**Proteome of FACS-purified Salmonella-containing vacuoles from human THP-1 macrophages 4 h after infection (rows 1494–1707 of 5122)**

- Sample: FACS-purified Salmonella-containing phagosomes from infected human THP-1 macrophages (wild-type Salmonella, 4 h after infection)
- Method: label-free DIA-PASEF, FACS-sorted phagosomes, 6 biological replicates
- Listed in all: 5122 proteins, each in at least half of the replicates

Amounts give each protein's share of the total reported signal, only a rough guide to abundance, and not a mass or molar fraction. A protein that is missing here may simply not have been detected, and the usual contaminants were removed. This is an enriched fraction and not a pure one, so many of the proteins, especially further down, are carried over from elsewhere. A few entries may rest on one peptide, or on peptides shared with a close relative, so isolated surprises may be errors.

gene_name	name	matched_species	share (ppm)	found_in	annotated_in
sitA	Iron transport protein, periplasmic-binding protein	Salmonella enterica	94	6/6	
yneB	3-hydroxy-5-phosphonooxypentane-2,4-dione thiolase	Salmonella enterica	94	6/6	
SPNS1	Protein spinster homolog 1	Homo sapiens	94	6/6	lysosome and mitochondrion
FAHD2A	Oxaloacetate tautomerase FAHD2A, mitochondrial	Homo sapiens	94	6/6	mitochondrion
FUS	RNA-binding protein FUS	Homo sapiens	93	6/6	nucleus
APOBR	Apolipoprotein B receptor	Homo sapiens	93	6/6	cell membrane
PEX14	Peroxisomal membrane protein PEX14	Homo sapiens	93	6/6	peroxisome
SFXN2	Sideroflexin-2	Homo sapiens	93	6/6	mitochondrion
NCL	Nucleolin	Homo sapiens	93	6/6	nucleus and nucleolus
GLRX5	Glutaredoxin-related protein 5, mitochondrial	Homo sapiens	93	6/6	mitochondrion
nadE	NH(3)-dependent NAD(+) synthetase	Salmonella enterica	93	6/6	
CD84	SLAM family member 5	Homo sapiens	93	6/6	cell membrane
NTPCR	Cancer-related nucleoside-triphosphatase	Homo sapiens	93	6/6	
PFKP	ATP-dependent 6-phosphofructokinase, platelet type	Homo sapiens	93	6/6	cytoplasm
CLPB	Mitochondrial disaggregase	Homo sapiens	93	6/6	mitochondrion
rpoB	DNA-directed RNA polymerase subunit beta	Salmonella enterica	93	6/6	
VPS35	Vacuolar protein sorting-associated protein 35	Homo sapiens	92	6/6	cytoplasm and membrane
UBAC2	Ubiquitin-associated domain-containing protein 2	Homo sapiens	92	6/6	endoplasmic reticulum
HIGD1A	HIG1 domain family member 1A, mitochondrial	Homo sapiens	92	6/6	mitochondrion
tpx	Thiol peroxidase	Salmonella enterica	92	6/6	
STX3	Syntaxin-3	Homo sapiens	92	6/6	apical cell membrane and nucleus
PNP	Purine nucleoside phosphorylase	Homo sapiens	92	6/6	cytoplasm
PLD4	5'-3' exonuclease PLD4	Homo sapiens	92	6/6	endoplasmic reticulum and Golgi
PDIA5	Protein disulfide-isomerase A5	Homo sapiens	92	6/6	endoplasmic reticulum
STIM1	Stromal interaction molecule 1	Homo sapiens	92	6/6	cell membrane and endoplasmic reticulum
LYPLAL1	Lysophospholipase-like protein 1	Homo sapiens	92	6/6	cytoplasm and cytosol
carA	Carbamoyl-phosphate synthase small chain	Salmonella enterica	92	6/6	
SL1344_3560	Hypothetical phosphatase	Salmonella enterica	92	6/6	
sspA	Stringent starvation protein A	Salmonella enterica	92	6/6	
FIS1	Mitochondrial fission 1 protein	Homo sapiens	92	6/6	mitochondrion and peroxisome
NPTN	Neuroplastin	Homo sapiens	92	6/6	cell membrane and postsynaptic density
GPT2	Alanine aminotransferase 2	Homo sapiens	92	6/6	
proQ	RNA chaperone ProQ	Salmonella enterica	92	6/6	
ATP5IF1	ATPase inhibitor, mitochondrial	Homo sapiens	91	6/6	mitochondrion
PARS2	Probable proline--tRNA ligase, mitochondrial	Homo sapiens	91	6/6	mitochondrion
APOO	MICOS complex subunit MIC26	Homo sapiens	91	6/6	mitochondrion and secreted
IMPDH2	Inosine-5'-monophosphate dehydrogenase 2	Homo sapiens	91	6/6	cytoplasm and nucleus
YWHAB	14-3-3 protein beta/alpha	Homo sapiens	91	6/6	cytoplasm and melanosome
SCARB1	Scavenger receptor class B member 1	Homo sapiens	91	6/6	cell membrane and membrane
MIF	Macrophage migration inhibitory factor	Homo sapiens	91	6/6	secreted and cytoplasm
SLC30A9	Proton-coupled zinc antiporter SLC30A9, mitochondrial	Homo sapiens	91	6/6	mitochondrion and nucleus
ERLEC1	Endoplasmic reticulum lectin 1	Homo sapiens	91	6/6	endoplasmic reticulum
NDUFA3	NADH dehydrogenase [ubiquinone] 1 alpha subcomplex subunit 3	Homo sapiens	90	6/6	mitochondrion
infB	Translation initiation factor IF-2	Salmonella enterica	90	6/6	
tktA	transketolase	Salmonella enterica	90	6/6	
HSPA6	Heat shock 70 kDa protein 6	Homo sapiens	90	6/6	
UMPS	Uridine 5'-monophosphate synthase	Homo sapiens	90	6/6	
PSMB1	Proteasome subunit beta type-1	Homo sapiens	90	6/6	cytoplasm and nucleus
S100A4	Protein S100-A4	Homo sapiens	90	6/6	secreted and nucleus
NEFL	Neurofilament light polypeptide	Homo sapiens	90	6/6	cell projection and axon
TMEM177	Transmembrane protein 177	Homo sapiens	90	6/6	mitochondrion
PGK1	Phosphoglycerate kinase 1	Homo sapiens	90	6/6	cytoplasm and cytosol
IDE	Insulin-degrading enzyme	Homo sapiens	90	6/6	cytoplasm and cytosol
ARGLU1	Arginine and glutamate-rich protein 1	Homo sapiens	90	6/6	nucleus and chromosome
CHCHD2	Coiled-coil-helix-coiled-coil-helix domain-containing protein 2	Homo sapiens	90	6/6	nucleus and mitochondrion
ATP6V1C1	V-type proton ATPase subunit C 1	Homo sapiens	90	6/6	cytoplasmic vesicle and secretory vesicle
ahpC	Alkyl hydroperoxide reductase C	Salmonella enterica	90	6/6	
ribH	6,7-dimethyl-8-ribityllumazine synthase	Salmonella enterica	89	6/6	
FLOT2	Flotillin-2	Homo sapiens	89	6/6	cell membrane and membrane
hlpA	Chaperone protein Skp	Salmonella enterica	89	6/6	
TIMM10B	Mitochondrial import inner membrane translocase subunit Tim10 B	Homo sapiens	89	6/6	mitochondrion
SLC16A1	Monocarboxylate transporter 1	Homo sapiens	89	6/6	cell membrane and basolateral cell membrane
EMC7	Endoplasmic reticulum membrane protein complex subunit 7	Homo sapiens	89	6/6	endoplasmic reticulum
NDUFAF7	Protein arginine methyltransferase NDUFAF7, mitochondrial	Homo sapiens	89	6/6	mitochondrion
IKBIP	Inhibitor of nuclear factor kappa-B kinase-interacting protein	Homo sapiens	89	6/6	endoplasmic reticulum
HCCS	Holocytochrome c-type synthase	Homo sapiens	89	6/6	mitochondrion and membrane
MTIF2	Translation initiation factor IF-2, mitochondrial	Homo sapiens	88	6/6	mitochondrion
entF	Enterobactin synthetase component F	Salmonella enterica	88	6/6	
CPS1	Carbamoyl-phosphate synthase [ammonia], mitochondrial	Homo sapiens	88	6/6	mitochondrion and nucleus
sodA	Superoxide dismutase	Salmonella enterica	88	6/6	
HCLS1	Hematopoietic lineage cell-specific protein	Homo sapiens	88	6/6	membrane and cytoplasm
hisB	Histidine biosynthesis bifunctional protein HisB	Salmonella enterica	88	6/6	
asnCa	Asparagine--tRNA ligase	Salmonella enterica	88	6/6	
FASTKD2	FAST kinase domain-containing protein 2, mitochondrial	Homo sapiens	87	6/6	mitochondrion
TIMM29	Mitochondrial import inner membrane translocase subunit Tim29	Homo sapiens	87	6/6	mitochondrion
NME3	Nucleoside diphosphate kinase 3	Homo sapiens	87	6/6	mitochondrion and cytoplasm
aspC	Aminotransferase	Salmonella enterica	87	6/6	
pez	DNA-directed RNA polymerase subunit alpha	Salmonella enterica	87	6/6	
FAM20C	Extracellular serine/threonine protein kinase FAM20C	Homo sapiens	87	6/6	Golgi and secreted
PCBD2	Pterin-4-alpha-carbinolamine dehydratase 2	Homo sapiens	87	6/6	
BAX	Apoptosis regulator BAX	Homo sapiens	87	6/6	mitochondrion and cytoplasm
FASN	Fatty acid synthase	Homo sapiens	86	6/6	cytoplasm and melanosome
PPP2R1A	Serine/threonine-protein phosphatase 2A 65 kDa regulatory subunit A alpha isoform	Homo sapiens	86	6/6	cytoplasm and nucleus
TIMM10	Mitochondrial import inner membrane translocase subunit Tim10	Homo sapiens	86	6/6	mitochondrion
EPDR1	Mammalian ependymin-related protein 1	Homo sapiens	86	5/6	lysosome and secreted
SNX9	Sorting nexin-9	Homo sapiens	86	6/6	cytoplasmic vesicle membrane and cell membrane
ptsI	Phosphoenolpyruvate-protein phosphotransferase	Salmonella enterica	86	6/6	
FCGR1A	High affinity immunoglobulin gamma Fc receptor I	Homo sapiens	86	6/6	cell membrane
EIF2S3	Eukaryotic translation initiation factor 2 subunit 3	Homo sapiens	86	6/6	cytoplasm and cytosol
DNAJC10	DnaJ homolog subfamily C member 10	Homo sapiens	86	6/6	endoplasmic reticulum
SLC25A23	Mitochondrial adenyl nucleotide antiporter SLC25A23	Homo sapiens	86	6/6	mitochondrion
ATP2C1	Calcium-transporting ATPase type 2C member 1	Homo sapiens	86	6/6	Golgi
SQSTM1	Sequestosome-1	Homo sapiens	86	6/6	cytoplasmic vesicle and autophagosome
SCAMP4	Secretory carrier-associated membrane protein 4	Homo sapiens	86	6/6	membrane
TMEM63A	Mechanosensitive cation channel TMEM63A	Homo sapiens	86	6/6	lysosome and early endosome membrane
MYO1C	Unconventional myosin-Ic	Homo sapiens	85	6/6	cytoplasm and nucleus
rpsQ	Small ribosomal subunit protein uS17	Salmonella enterica	85	6/6	
UFSP2	Ufm1-specific protease 2	Homo sapiens	85	6/6	endoplasmic reticulum and cytoplasm
STX5	Syntaxin-5	Homo sapiens	85	6/6	endoplasmic reticulum and Golgi
PIGS	GPI-anchor transamidase component PIGS	Homo sapiens	85	6/6	endoplasmic reticulum
ARHGDIA	Rho GDP-dissociation inhibitor 1	Homo sapiens	85	6/6	cytoplasm
TMEM65	Transmembrane protein 65	Homo sapiens	85	6/6	cell membrane and mitochondrion
WARS2	Tryptophan--tRNA ligase, mitochondrial	Homo sapiens	85	6/6	mitochondrion
kdsA	2-dehydro-3-deoxyphosphooctonate aldolase	Salmonella enterica	84	6/6	
CTSH	Pro-cathepsin H	Homo sapiens	84	6/6	lysosome
PTPRE	Receptor-type tyrosine-protein phosphatase epsilon	Homo sapiens	84	6/6	cell membrane and cytoplasm
SLC35D2	Nucleotide sugar transporter SLC35D2	Homo sapiens	84	4/6	Golgi
AUH	Methylglutaconyl-CoA hydratase, mitochondrial	Homo sapiens	84	6/6	mitochondrion
CD2AP	CD2-associated protein	Homo sapiens	84	6/6	cytoplasm and cytoskeleton
RSAD2	S-adenosylmethionine-dependent nucleotide dehydratase RSAD2	Homo sapiens	84	6/6	endoplasmic reticulum and Golgi
CD36	Platelet glycoprotein 4	Homo sapiens	84	6/6	cell membrane and membrane raft
TUBB4B	Tubulin beta-4B chain	Homo sapiens	84	6/6	cytoplasm and cytoskeleton
ppiB	Peptidyl-prolyl cis-trans isomerase	Salmonella enterica	84	6/6	
ELMOD2	ELMO domain-containing protein 2	Homo sapiens	84	6/6	
CCT6A	T-complex protein 1 subunit zeta	Homo sapiens	83	6/6	cytoplasm
sucD	Succinate--CoA ligase	Salmonella enterica	83	6/6	
ORMDL2	ORM1-like protein 2	Homo sapiens	83	6/6	endoplasmic reticulum
VMP1	Vacuole membrane protein 1	Homo sapiens	83	6/6	endoplasmic reticulum and cell membrane
ALG8	Dolichyl pyrophosphate Glc1Man9GlcNAc2 alpha-1,3-glucosyltransferase	Homo sapiens	83	6/6	endoplasmic reticulum
RAB7B	Ras-related protein Rab-7b	Homo sapiens	83	6/6	late endosome and lysosome
TMEM214	Transmembrane protein 214	Homo sapiens	83	6/6	endoplasmic reticulum
htrA	peptidase Do	Salmonella enterica	83	6/6	
CYBB	NADPH oxidase 2	Homo sapiens	83	6/6	cell membrane
RPL38	Large ribosomal subunit protein eL38	Homo sapiens	83	6/6	cytoplasm
fabG	3-oxoacyl-[acyl-carrier-protein] reductase	Salmonella enterica	82	6/6	
PSMA1	Proteasome subunit alpha type-1	Homo sapiens	82	6/6	cytoplasm and nucleus
glnA	Glutamine synthetase	Salmonella enterica	82	6/6	
GM2A	Ganglioside GM2 activator	Homo sapiens	82	6/6	lysosome
MAN1B1	Endoplasmic reticulum mannosyl-oligosaccharide 1,2-alpha-mannosidase	Homo sapiens	82	6/6	endoplasmic reticulum
STX11	Syntaxin-11	Homo sapiens	82	6/6	membrane and Golgi
RABAC1	Prenylated Rab acceptor protein 1	Homo sapiens	82	6/6	cell membrane and cytoplasm
NLRX1	NLR family member X1	Homo sapiens	82	6/6	mitochondrion
hslU	ATP-dependent protease ATPase subunit HslU	Salmonella enterica	82	6/6	
NDUFAF1	Complex I intermediate-associated protein 30, mitochondrial	Homo sapiens	81	6/6	mitochondrion
RCN2	Reticulocalbin-2	Homo sapiens	81	6/6	endoplasmic reticulum
IGLL5	Immunoglobulin lambda-like polypeptide 5	Homo sapiens	81	6/6	secreted
CCT4	T-complex protein 1 subunit delta	Homo sapiens	81	6/6	cytoplasm and melanosome
HLA-DRB1	HLA class II histocompatibility antigen, DRB1 beta chain	Homo sapiens	81	6/6	cell membrane and endoplasmic reticulum
RPS12	Small ribosomal subunit protein eS12	Homo sapiens	81	6/6	cytoplasm and nucleus
DDX17	Probable ATP-dependent RNA helicase DDX17	Homo sapiens	81	6/6	nucleus and nucleolus
YBX1	Y-box-binding protein 1	Homo sapiens	81	6/6	cytoplasm and nucleus
PARP14	Protein mono-ADP-ribosyltransferase PARP14	Homo sapiens	81	6/6	nucleus and cytoplasm
CMTM6	CKLF-like MARVEL transmembrane domain-containing protein 6	Homo sapiens	81	5/6	cell membrane and early endosome membrane
TMED3	Transmembrane emp24 domain-containing protein 3	Homo sapiens	81	6/6	endoplasmic reticulum and Golgi
rho	Transcription termination factor Rho	Salmonella enterica	81	6/6	
crp	Catabolite activator protein	Salmonella enterica	81	6/6	
MICU1	Calcium uptake protein 1, mitochondrial	Homo sapiens	80	6/6	mitochondrion
pckA	Phosphoenolpyruvate carboxykinase (ATP)	Salmonella enterica	80	6/6	
dacA	serine-type D-Ala-D-Ala carboxypeptidase	Salmonella enterica	80	6/6	
RASA4	Ras GTPase-activating protein 4	Homo sapiens	80	6/6	cytoplasm and cytosol
HNRNPC	Heterogeneous nuclear ribonucleoproteins C1/C2	Homo sapiens	80	6/6	nucleus
dapD	2,3,4,5-tetrahydropyridine-2,6-dicarboxylate N-succinyltransferase	Salmonella enterica	80	6/6	
LMBRD1	Lysosomal cobalamin transport escort protein LMBD1	Homo sapiens	80	6/6	endoplasmic reticulum and lysosome
FNDC3B	Fibronectin type III domain-containing protein 3B	Homo sapiens	80	6/6	membrane
RPSA	Small ribosomal subunit protein uS2	Homo sapiens	80	6/6	cell membrane and cytoplasm
L2HGDH	L-2-hydroxyglutarate dehydrogenase, mitochondrial	Homo sapiens	80	6/6	mitochondrion
GLIPR1	Glioma pathogenesis-related protein 1	Homo sapiens	79	6/6	membrane
potD	Putrescine-binding periplasmic protein	Salmonella enterica	79	6/6	
PIGK	GPI-anchor transamidase	Homo sapiens	79	6/6	endoplasmic reticulum
ZFPL1	Zinc finger protein-like 1	Homo sapiens	79	6/6	Golgi
ALG3	Dol-P-Man:Man(5)GlcNAc(2)-PP-Dol alpha-1,3-mannosyltransferase	Homo sapiens	79	6/6	endoplasmic reticulum
GLUD2	Glutamate dehydrogenase 2, mitochondrial	Homo sapiens	79	6/6	mitochondrion
COASY	Bifunctional coenzyme A synthase	Homo sapiens	79	6/6	cytoplasm and mitochondrion
tktB	Transketolase	Salmonella enterica	79	6/6	
SNCA/SNCB	Alpha-synuclein	Homo sapiens	79	6/6	cytoplasm and membrane
MAN1A2	Mannosyl-oligosaccharide 1,2-alpha-mannosidase IB	Homo sapiens	79	6/6	Golgi
TMEM30A	Cell cycle control protein 50A	Homo sapiens	79	6/6	membrane and cell membrane
LIPA	Lysosomal acid lipase/cholesteryl ester hydrolase	Homo sapiens	79	6/6	lysosome
PLEKHO1	Pleckstrin homology domain-containing family O member 1	Homo sapiens	79	6/6	cell membrane and nucleus
ATPAF2	ATP synthase mitochondrial F1 complex assembly factor 2	Homo sapiens	79	6/6	mitochondrion
TMT1B	Thiol S-methyltransferase TMT1B	Homo sapiens	78	6/6	endoplasmic reticulum and lipid droplet
VAMP3	Vesicle-associated membrane protein 3	Homo sapiens	78	6/6	early endosome membrane and recycling endosome membrane
SLC38A1	Sodium-coupled neutral amino acid symporter 1	Homo sapiens	78	6/6	cell membrane
EI24	Etoposide-induced protein 2.4 homolog	Homo sapiens	78	5/6	nucleus and cytoplasm
MRM3	rRNA methyltransferase 3, mitochondrial	Homo sapiens	78	6/6	mitochondrion
ACOX3	Peroxisomal acyl-coenzyme A oxidase 3	Homo sapiens	78	6/6	peroxisome
rpmG	Large ribosomal subunit protein bL33	Salmonella enterica	78	6/6	
SLC29A3	Equilibrative nucleoside transporter 3	Homo sapiens	78	6/6	lysosome and late endosome membrane
FCGR2A	Low affinity immunoglobulin gamma Fc region receptor II-a	Homo sapiens	78	6/6	cell membrane
SRC	Proto-oncogene tyrosine-protein kinase Src	Homo sapiens	78	6/6	cell membrane and mitochondrion
BANF1	Barrier-to-autointegration factor	Homo sapiens	77	6/6	nucleus and chromosome
elaB	Stress response protein ElaB	Salmonella enterica	77	6/6	
CPD	Carboxypeptidase D	Homo sapiens	77	6/6	cell membrane
rpmA	Large ribosomal subunit protein bL27	Salmonella enterica	77	6/6	
yraP	Divisome-associated lipoprotein YraP	Salmonella enterica	77	6/6	
CDS2	Phosphatidate cytidylyltransferase 2	Homo sapiens	77	6/6	endoplasmic reticulum
yjbJ	UPF0337 protein YjbJ	Salmonella enterica	77	6/6	
SDF2	Stromal cell-derived factor 2	Homo sapiens	77	6/6	secreted
MTFMT	Methionyl-tRNA formyltransferase, mitochondrial	Homo sapiens	77	6/6	mitochondrion
TRABD	TraB domain-containing protein	Homo sapiens	77	6/6	
NIT2	Omega-amidase NIT2	Homo sapiens	76	6/6	cytoplasm
CHST11	Carbohydrate sulfotransferase 11	Homo sapiens	76	6/6	Golgi
PSMA5	Proteasome subunit alpha type-5	Homo sapiens	76	6/6	cytoplasm and nucleus
SEPTIN11	Septin-11	Homo sapiens	76	6/6	cytoplasm and cytoskeleton
clpB	Chaperone protein ClpB	Salmonella enterica	76	6/6	
bfr	Bacterioferritin	Salmonella enterica	76	6/6	
adk	Adenylate kinase	Salmonella enterica	76	6/6	
yciE	Ferritin-like domain-containing protein	Salmonella enterica	76	6/6	
RTN2	Reticulon-2	Homo sapiens	76	6/6	endoplasmic reticulum and sarcoplasmic reticulum membrane
DYNC1H1	Cytoplasmic dynein 1 heavy chain 1	Homo sapiens	76	6/6	cytoplasm and cytoskeleton
adhP	Alcohol dehydrogenase	Salmonella enterica	76	6/6	
MICU2	Calcium uptake protein 2, mitochondrial	Homo sapiens	76	6/6	mitochondrion
HMGB1	High mobility group protein B1	Homo sapiens	76	6/6	nucleus and chromosome
CYRIB	CYFIP-related Rac1 interactor B	Homo sapiens	76	6/6	membrane and mitochondrion
IFITM3/IFITM1/IFITM2	Interferon-induced transmembrane protein 3	Homo sapiens	76	6/6	cell membrane and late endosome membrane
COQ8B	Atypical kinase COQ8B, mitochondrial	Homo sapiens	75	6/6	mitochondrion and cytoplasm
TRIP11	Thyroid receptor-interacting protein 11	Homo sapiens	75	6/6	Golgi and cytoplasm
SYNGR1	Synaptogyrin-1	Homo sapiens	75	6/6	cytoplasmic vesicle and secretory vesicle
SLC25A16	Solute carrier family 25 member 16	Homo sapiens	75	6/6	mitochondrion
CLCC1	Chloride channel CLIC-like protein 1	Homo sapiens	75	6/6	endoplasmic reticulum
CYBC1	Cytochrome b-245 chaperone 1	Homo sapiens	75	6/6	endoplasmic reticulum
CEP85L	Centrosomal protein of 85 kDa-like	Homo sapiens	75	6/6	cytoplasm and cytoskeleton
PTDSS1	Phosphatidylserine synthase 1	Homo sapiens	75	6/6	endoplasmic reticulum
ATP6V1D	V-type proton ATPase subunit D	Homo sapiens	75	6/6	membrane and cytoplasmic vesicle